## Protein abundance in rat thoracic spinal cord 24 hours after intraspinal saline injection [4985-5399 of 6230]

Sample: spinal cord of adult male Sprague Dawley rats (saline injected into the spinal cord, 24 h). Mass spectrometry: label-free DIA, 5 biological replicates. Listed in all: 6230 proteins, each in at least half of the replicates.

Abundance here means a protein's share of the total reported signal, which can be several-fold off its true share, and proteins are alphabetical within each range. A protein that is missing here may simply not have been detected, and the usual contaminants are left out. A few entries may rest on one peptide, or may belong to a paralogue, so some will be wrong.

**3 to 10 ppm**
- AABR07025010.1 glyceraldehyde-3-phosphate dehydrogenase (phosphorylating)
- Accs 1-aminocyclopropane-1-carboxylate synthase
- Ace2 Angiotensin-converting enzyme 2
- Acox3 Peroxisomal acyl-coenzyme A oxidase 3
- Adcy6 Adenylate cyclase type 6
- Afg1l AFG1-like ATPase
- Aftph Aftiphilin
- Ak2-ps3 Adenylate kinase 2, mitochondrial
- Akr1b7 Aldo-keto reductase family 1 member B7
- Akr1c9 3-alpha-hydroxysteroid dehydrogenase
- Aktip AKT-interacting protein
- Alg9 Mannosyltransferase
- Anapc13 Anaphase-promoting complex subunit 13
- Ankib1 RBR-type E3 ubiquitin transferase
- Anks1b Ankyrin repeat and sterile alpha motif domain-containing protein 1B
- Ano6 Anoctamin
- Ano8 Anoctamin
- Ap4s1 AP complex subunit sigma
- Apoa4 Apolipoprotein A-IV
- Arb2a ARB2 cotranscriptional regulator A
- Arhgef10l Rho guanine nucleotide exchange factor 10 like
- Arsl Arylsulfatase E
- Ate1 Arginyl-tRNA--protein transferase 1
- Atg12 Ubiquitin-like protein ATG12
- Atg4c Cysteine protease
- B3galt5 Hexosyltransferase
- Bag1 BAG family molecular chaperone regulator 1
- Bcap29 B-cell receptor-associated protein
- Bend6 BEN domain containing 6
- Bet1 BET1 homolog
- Bri3bp Bri3 binding protein
- C1qc Complement C1q subcomponent subunit C
- C1qtnf4 C1q and TNF related 4
- C1qtnf5 Complement C1q tumor necrosis factor-related protein 5
- C9 Complement component C9
- Ca5b Carbonic anhydrase 5B, mitochondrial
- Cacna1a Voltage-dependent P/Q-type calcium channel subunit alpha-1A
- Cadps2 Calcium dependent secretion activator 2
- Cand2 Cullin-associated NEDD8-dissociated protein 2
- Cbarp CACN subunit beta associated regulatory protein
- Ccdc32 Coiled-coil domain-containing protein 32
- Ccdc50 Coiled-coil domain-containing protein 50
- Ccdc88c Coiled-coil domain containing 88C
- Ccdc91 Coiled-coil domain-containing protein 91
- Cdk11b Cyclin-dependent kinase 11B
- Cep104 Centrosomal protein of 104 kDa
- Cep41 Centrosomal protein of 41 kDa
- Cers1 Ceramide synthase 1
- Cers4 Ceramide synthase 4
- Chka Choline kinase alpha
- Chst2 Sulfotransferase
- Clstn3 Calsyntenin-3
- Cnn2 Calponin
- Cnnm3 Metal transporter
- Cnot9 CCR4-NOT transcription complex subunit 9
- Cntnap4 Contactin associated protein family member 4
- Cog8 Conserved oligomeric Golgi complex subunit 8
- Col2a1 Collagen alpha-1(II) chain
- Col5a1 Collagen alpha-1(V) chain
- Commd1 COMM domain-containing protein 1
- Cox4i2 Cytochrome c oxidase subunit 4 isoform 2, mitochondrial
- Cpeb2 Cytoplasmic polyadenylation element binding protein 2
- Cpsf3 Cleavage and polyadenylation specific factor 3
- Cpsf7 Cleavage and polyadenylation specificity factor subunit 7
- Creld2 Protein disulfide isomerase Creld2
- Cstf2 Cleavage stimulation factor subunit 2
- Cwf19l1 CWF19-like protein 1
- Dcun1d3 DCN1-like protein 3
- Ddx42 RNA helicase
- Ddx46 Probable ATP-dependent RNA helicase DDX46
- Ddx50 RNA helicase
- Defa Neutrophil antibiotic peptide NP-2
- Dennd11 DENN domain-containing protein 11
- Dgka Diacylglycerol kinase alpha
- Dlgap1 Disks large-associated protein 1
- Dlgap3 Disks large-associated protein 3
- Dmac2 Distal membrane-arm assembly complex protein 2
- Dnajc15 DnaJ heat shock protein family (Hsp40) member C15
- Dolpp1 Dolichyldiphosphatase
- Drap1 Dr1-associated corepressor
- Drp2 Dystrophin-related protein 2
- Dtymk dTMP kinase
- Dusp14 Dual specificity phosphatase 14
- Dusp23 Dual specificity phosphatase 23
- Ece1 Endothelin-converting enzyme 1
- Egln1 Egl nine homolog 1
- Eif2b1 Translation initiation factor eIF2B subunit alpha
- Elac1 ElaC ribonuclease Z 1
- Elapor2 Endosome-lysosome associated apoptosis and autophagy regulator family member 2
- Elfn2 Extracellular leucine-rich repeat and fibronectin type III domain containing 2
- Elp6 Elongator complex protein 6
- ENSRNOG00000064986 Kinesin motor domain-containing protein
- ENSRNOG00000066814 Ig-like domain-containing protein
- ENSRNOG00000069906 Small ribosomal subunit protein eS10
- Epg5 Ectopic P-granules 5 autophagy tethering factor
- Epha4 receptor protein-tyrosine kinase
- Ephb2 receptor protein-tyrosine kinase
- Eppk1 Epiplakin 1
- Erbb4 Receptor tyrosine-protein kinase erbB-4
- Erc1 ELKS/Rab6-interacting/CAST family member 1
- Evi5 Ecotropic viral integration site 5
- Exoc6 Exocyst complex component 6
- Exosc4 Exosome component 4
- F2 Prothrombin
- F3 Tissue factor
- Fam20b FAM20B, glycosaminoglycan xylosylkinase
- Fam210b Family with sequence similarity 210, member B
- Fam241b Family with sequence similarity 241 member B
- Fam89b Leucine repeat adapter protein 25
- Fbxl18l1 F-box and leucine-rich repeat protein 18 like 1
- Fbxo30 F-box only protein 30
- Fcho2 F-BAR domain only protein 2
- Fen1 Flap endonuclease 1
- Fmn2 Formin 2
- Fmr1 Fragile X messenger ribonucleoprotein 1
- Fth1-ps5 Ferritin
- Fuca2 Plasma alpha-L-fucosidase
- Get1 Guided entry of tail-anchored proteins factor 1
- Gigyf2 GRB10 interacting GYF protein 2
- Glmn Glomulin, FKBP associated protein
- Glt1d1 Glycosyltransferase 1 domain containing 1
- Gmfg Glia maturation factor gamma
- Golga1 Golgin A1
- Golga4 Golgin subfamily A member 4
- Golt1b Golgi transport 1B
- Gosr1 Golgi SNAP receptor complex member 1
- Gpam Glycerol-3-phosphate acyltransferase 1, mitochondrial
- Gpc4 Glypican 4
- Gprasp1 G-protein coupled receptor-associated sorting protein 1
- Gpx8 Glutathione peroxidase
- Gramd1a Protein Aster-A
- Gria1 Glutamate receptor 1
- Grk6 G protein-coupled receptor kinase 6
- Grm1 Metabotropic glutamate receptor 1
- Grm5 Metabotropic glutamate receptor 5
- Gstt1 Glutathione S-transferase theta-1
- Gtf2a1 Transcription initiation factor IIA subunit 1
- Gucy1a1 Guanylate cyclase soluble subunit alpha-1
- Gulp1 PTB domain-containing engulfment adapter protein 1
- Hbg1 Epsilon 2 globin
- Hdac4 Histone deacetylase 4
- Hmgb3 High mobility group box 3 like 1
- Hmgcs2 Hydroxymethylglutaryl-CoA synthase, mitochondrial
- Hoga1 4-hydroxy-2-oxoglutarate aldolase, mitochondrial
- Ica1 Islet cell autoantigen 1
- Icam1 Intercellular adhesion molecule 1
- Icmt Protein-S-isoprenylcysteine O-methyltransferase
- Ift27 Intraflagellar transport 27
- Ift74 Intraflagellar transport 74
- Igf2bp2 Insulin-like growth factor 2 mRNA binding protein 2
- Igfbp7 Insulin-like growth factor binding protein 7
- Igsf1 Immunoglobulin superfamily member 1
- Igsf3 Immunoglobulin superfamily, member 3
- Il6 Interleukin-6
- Il6st Interleukin-6 receptor subunit beta
- Impa2 Inositol monophosphatase 2
- Inhca Inhibitor of carbonic anhydrase
- Irf3 Interferon regulatory factor 3
- Itih2 Inter-alpha-trypsin inhibitor heavy chain 2
- Itpkb Inositol-trisphosphate 3-kinase B
- Iws1 Protein IWS1 homolog
- Jakmip1 Janus kinase and microtubule-interacting protein 1
- Jph3 Junctophilin
- Kcna4 Potassium voltage-gated channel subfamily A member 4
- Kcnc4 Voltage-gated potassium channel KCNC4
- Kcnd1 Potassium voltage-gated channel subfamily D member 1
- Kctd21 Potassium channel tetramerization domain containing 21
- Kctd4 Potassium channel tetramerization domain containing 4
- Klhl13 Kelch-like family member 9
- L3hypdh trans-L-3-hydroxyproline dehydratase
- Lacc1 Laccase domain containing 1
- Ldb3 LIM domain binding 3
- Ldhd D-lactate dehydrogenase (cytochrome)
- Leprotl1 Leptin receptor overlapping transcript-like 1
- Lipa Lysosomal acid lipase/cholesteryl ester hydrolase
- Lmod1 Leiomodin-1
- Lpcat1 Lysophosphatidylcholine acyltransferase 1
- Lrmda Leucine rich melanocyte differentiation associated
- Lrrc20 Leucine rich repeat containing 20
- Lsp1 Lymphocyte-specific protein 1
- Lurap1 Leucine rich adaptor protein 1
- Lyn Tyrosine-protein kinase Lyn
- Lypd1 Ly6/PLAUR domain-containing protein 1
- Magi3 Membrane-associated guanylate kinase, WW and PDZ domain-containing protein 3
- Map3k20 Mitogen-activated protein kinase kinase kinase 20
- Map3k7 Mitogen-activated protein kinase kinase kinase 7
- Map7 Microtubule-associated protein 7
- Mapk8 Mitogen-activated protein kinase 8
- Mapkapk2 non-specific serine/threonine protein kinase
- Mblac1 Metallo-beta-lactamase domain-containing protein 1
- Mboat2 Membrane-bound glycerophospholipid O-acyltransferase 2
- Med28 Mediator of RNA polymerase II transcription subunit 28
- Mettl22 Methyltransferase 22, Kin17 lysine
- Mettl26 Methyltransferase-like 26
- Mettl3 mRNA m(6)A methyltransferase
- Mfsd10 Major facilitator superfamily domain containing 10
- Mknk1 MAP kinase-interacting serine/threonine-protein kinase 1
- Mre11 Double-strand break repair protein MRE11
- Mrm3 Mitochondrial rRNA methyltransferase 3
- Mrpl22 Large ribosomal subunit protein uL22m
- Mrpl27 Mitochondrial ribosomal protein L27
- Mrpl3 Large ribosomal subunit protein uL3m
- Mrpl40 Large ribosomal subunit protein mL40
- Mrpl42 Large ribosomal subunit protein mL42
- Mrpl55 Mitochondrial ribosomal protein L55
- Mrps2 Mitochondrial ribosomal protein S2
- Mtmr14 Myotubularin related protein 14
- Mtrex Mtr4 exosome RNA helicase
- Mturn Maturin
- Myd88 Myeloid differentiation primary response protein MyD88
- Myo9a Unconventional myosin-IXa
- Nadsyn1 Glutamine-dependent NAD(+) synthetase
- Naglu N-acetyl-alpha-glucosaminidase
- Ncoa5 Nuclear receptor coactivator 5
- Nek3 NIMA-related kinase 3
- Nes Nestin
- Neu1 Sialidase-1
- Neu4 exo-alpha-sialidase
- Neurl4 Neuralized E3 ubiquitin protein ligase 4
- Nf2 Merlin
- Nfia Nuclear factor 1 A-type
- Ngb Neuroglobin
- Nicn1 Nicolin 1, tubulin polyglutamylase complex subunit
- Ninj1 Ninjurin-1
- Nipal4 NIPA-like domain containing 4
- Nkiras1 NFKB inhibitor interacting Ras-like 1
- Nop10l1 Nucleolar protein 10
- Notch2 Neurogenic locus notch homolog protein 2
- Nova2 NOVA alternative splicing regulator 2
- Nprl3 GATOR complex protein NPRL3
- Nrgn Neurogranin
- Ntmt1 N-terminal Xaa-Pro-Lys N-methyltransferase 1
- Nudt14 Nudix hydrolase 14
- Nudt4 Diphosphoinositol polyphosphate phosphohydrolase 2
- Nudt8 Nudix hydrolase 8
- Nup107 Nuclear pore complex protein Nup107
- Nup153 Nuclear pore complex protein Nup153
- Nup214 Nucleoporin 214
- Nup35 Nucleoporin NUP35
- Nup54 Nuclear pore complex protein Nup54
- Nup58 Nucleoporin p58/p45
- Ociad2 OCIA domain containing 2
- Ogfod1 Prolyl 3-hydroxylase OGFOD1
- Olfm2 Noelin-2
- Olfm3 Noelin-3
- Os9 Protein OS-9
- Otud4 ubiquitinyl hydrolase 1
- Oxa1l OXA1L, mitochondrial inner membrane protein
- Pank1 Pantothenate kinase 1
- Pank2 Pantothenate kinase 2
- Paqr4 Progestin and adipoQ receptor family member 4
- Parl Presenilin-associated rhomboid-like protein, mitochondrial
- Parp12 Poly (ADP-ribose) polymerase family, member 12
- Pcdh10 Protocadherin 10
- Pdcd2l Programmed cell death 2-like
- Pdcd4 Programmed cell death protein 4
- Pde1a Phosphodiesterase
- Pdlim7 PDZ and LIM domain protein 7
- Pgam5 Serine/threonine-protein phosphatase PGAM5, mitochondrial
- Pgbd5 PiggyBac transposable element derived 5
- Pik3ca Phosphatidylinositol 4,5-bisphosphate 3-kinase catalytic subunit alpha isoform
- Pik3r3 Phosphatidylinositol 3-kinase regulatory subunit gamma
- Pim1/Pim3 Serine/threonine-protein kinase pim-1
- Pld4 Phospholipase D family, member 4
- Plpp1 Phospholipid phosphatase 1
- Pnn Pinin
- Pofut1 GDP-fucose protein O-fucosyltransferase 1
- Pofut2 GDP-fucose protein O-fucosyltransferase 2
- Polr1c DNA-directed RNA polymerases I and III subunit RPAC1
- Ppp1r16b Protein phosphatase 1, regulatory subunit 16B
- Ppp1r3d Protein phosphatase 1, regulatory subunit 3D
- Ppp1r3g Protein phosphatase 1, regulatory subunit 3G
- Ppp2r2c Serine/threonine-protein phosphatase 2A 55 kDa regulatory subunit B gamma isoform
- Prcp Prolylcarboxypeptidase
- Prkab1 5'-AMP-activated protein kinase subunit beta-1
- Prp4k Serine/threonine-protein kinase PRP4 homolog
- Prrc2a Protein PRRC2A
- Psen1 Presenilin-1
- Psme4 Proteasome activator subunit 4
- Psmg3 Proteasome assembly chaperone 3
- Ptar1 Protein prenyltransferase alpha subunit repeat containing 1
- Pter N-acetyltaurine hydrolase
- Ptgfrn Prostaglandin F2 receptor negative regulator
- Ptpn1 Tyrosine-protein phosphatase non-receptor type 1
- Ptpn4 Tyrosine-protein phosphatase non-receptor type
- Ptrhd1 peptidyl-tRNA hydrolase
- Purg Purine-rich element binding protein G
- Pxk PX domain-containing protein kinase-like protein
- Pxmp2 Peroxisomal membrane protein 2
- Qpct Glutaminyl-peptide cyclotransferase
- Rab33a RAB33A, member RAS oncogene family
- Rabl3 RAB, member of RAS oncogene family-like 3
- Ralbp1 RalA-binding protein 1
- Ramp1 Receptor activity-modifying protein 1
- Rapgef4 Rap guanine nucleotide exchange factor 4
- Raph1 Ras association (RalGDS/AF-6) and pleckstrin homology domains 1
- Rasal2 RAS protein activator like 2
- Rassf2 Ras association domain-containing protein 2
- Rbm26 RNA binding motif protein 26
- Rbm3 RNA-binding protein 3
- Rbpj Recombination signal binding protein for immunoglobulin kappa J region
- Rela RELA proto-oncogene, NF-kB subunit
- Rell2 RELT-like protein 2
- Rem2 GTP-binding protein REM 2
- Rgs19 Regulator of G-protein signaling 19
- Rhbdd2 Rhomboid domain containing 2
- Rims3 Regulating synaptic membrane exocytosis protein 3
- Rnaseh2a Ribonuclease H2 subunit A
- Rnf141 RING finger protein 141
- Rpl37-ps4 60S ribosomal protein L37
- Sc5d Lathosterol oxidase
- Sema4b Semaphorin 4B
- Sf3b5 Splicing factor 3B subunit 5
- Sgsm2 Small G protein signaling modulator 2
- Sh3bp5l SH3 domain-binding protein 5
- Sh3pxd2b SH3 and PX domains 2B
- Sigmar1 Sigma non-opioid intracellular receptor 1
- Slain1 SLAIN motif family, member 1
- Slc13a5 Na(+)/citrate cotransporter
- Slc18a2 Synaptic vesicular amine transporter
- Slc25a31 ADP/ATP translocase
- Slc25a32 Solute carrier family 25 member 32
- Slc35b2 Adenosine 3'-phospho 5'-phosphosulfate transporter 1
- Slc35b4 Solute carrier family 35 member B4
- Slc4a7 Sodium bicarbonate cotransporter 3
- Slc6a13 Sodium- and chloride-dependent GABA transporter 2
- Slc6a2 Transporter
- Slc6a4 Sodium-dependent serotonin transporter
- Smad5 Mothers against decapentaplegic homolog 5
- Smarca2 SWI/SNF related, matrix associated, actin dependent regulator of chromatin, subfamily a, member 2
- Smyd3 [histone H3]-lysine(4) N-trimethyltransferase
- Snrk SNF-related serine/threonine-protein kinase
- Snrpb2 Small nuclear ribonucleoprotein polypeptide B2
- Snrpg Small nuclear ribonucleoprotein G
- Snx11 Sorting nexin 11
- Son SON DNA and RNA binding protein
- Sox9/Sox10 Transcription factor SOX-9
- Sptlc2 Serine palmitoyltransferase 2
- Srsf4 Serine and arginine rich splicing factor 4
- Srsf6 Serine/arginine-rich splicing factor 6
- Srxn1 Sulfiredoxin-1
- Stag2 Cohesin subunit SA
- Stard3nl STARD3 N-terminal like
- Stk32c Serine/threonine kinase 32C
- Strada STE20-related kinase adapter protein alpha
- Stx18 Syntaxin-18
- Stx2 Syntaxin-2
- Stx8 Syntaxin-8
- Sugp2 SURP and G patch domain containing 2
- Swap70 Switching B-cell complex subunit SWAP70
- Tbc1d23 TBC1 domain family member 23
- Tbl1x TBL1X/Y related 1
- Tcof1 Treacle ribosome biogenesis factor 1
- Tfcp2 Transcription factor CP2
- Tgfa Protransforming growth factor alpha
- Tgfb1i1 Transforming growth factor beta-1-induced transcript 1 protein
- Thap4 Peroxynitrite isomerase THAP4
- Thg1l Probable tRNA(His) guanylyltransferase
- Timp2 Metalloproteinase inhibitor 2
- Tlcd4 TLC domain containing 4
- Tmed3 Transmembrane emp24 domain-containing protein 3
- Tmem185a Transmembrane protein 185A
- Tmem38a Trimeric intracellular cation channel type A
- Tmem87a Transmembrane protein 87A
- Tmem94 Transmembrane protein 94
- Tmppe Transmembrane protein with metallophosphoesterase domain
- Tnfrsf21 Tumor necrosis factor receptor superfamily member 21
- Tns2 Tensin 2
- Tor1aip2 Torsin-1A-interacting protein 2
- Tpbg Trophoblast glycoprotein
- Trabd TraB domain containing
- Traf6 TNF receptor-associated factor 6
- Trappc14 Trafficking protein particle complex subunit 14
- Trip11 Thyroid hormone receptor interactor 11
- Trmt1 tRNA (guanine(26)-N(2))-dimethyltransferase
- Trpm2 Transient receptor potential cation channel subfamily M member 2
- Ttc4 Tetratricopeptide repeat domain 4
- Ttpal Alpha tocopherol transfer protein like
- Ttyh3 Protein tweety homolog
- Tubgcp2 Gamma-tubulin complex component
- U2af1 U2 small nuclear RNA auxiliary factor 1
- Ube2j1 Ubiquitin-conjugating enzyme E2, J1
- Ube3b HECT-type E3 ubiquitin transferase
- Ubl7 Ubiquitin-like 7
- Ubtd2 Ubiquitin domain containing 2
- Ulk3 Serine/threonine-protein kinase ULK3
- Unc119b Unc-119 lipid binding chaperone B
- Unk Unk zinc finger
- Upf2 UPF2, regulator of nonsense mediated mRNA decay
- Usp11 Ubiquitin carboxyl-terminal hydrolase 11
- Usp19 Ubiquitin carboxyl-terminal hydrolase 19
- Usp30 Ubiquitin carboxyl-terminal hydrolase 30
- Vamp4 Vesicle-associated membrane protein 4
- Vcpkmt Valosin containing protein lysine methyltransferase
- Vhl von Hippel-Lindau disease tumor suppressor
- Vom2r77 Vomeronasal 2 receptor, 77
- Vps8 VPS8 subunit of CORVET complex
- Wbp11 WW domain-binding protein 11
- Wdr5 WD repeat-containing protein 5
- Wdsub1 WD repeat, SAM and U-box domain-containing protein 1
- Wipf1 WAS/WASL-interacting protein family member 1
- Wipf3 WAS/WASL-interacting protein family member 3
- Wwp2 E3 ubiquitin-protein ligase
- Xpo4 Exportin-4
- Xylb Xylulose kinase
- Yap1 Transcriptional coactivator YAP1
- Yif1b Protein YIF1B
- Yrdc Threonylcarbamoyl-AMP synthase
- Ythdf1 YTH domain-containing family protein
- Ythdf3 YTH domain-containing family protein
- Zfand6 AN1-type zinc finger protein 6
- Zfp428 Zinc finger protein 428
- Zpr1 ZPR1 zinc finger
- Zranb2 Zinc finger Ran-binding domain-containing protein 2
- Zswim8 Zinc finger, SWIM-type containing 8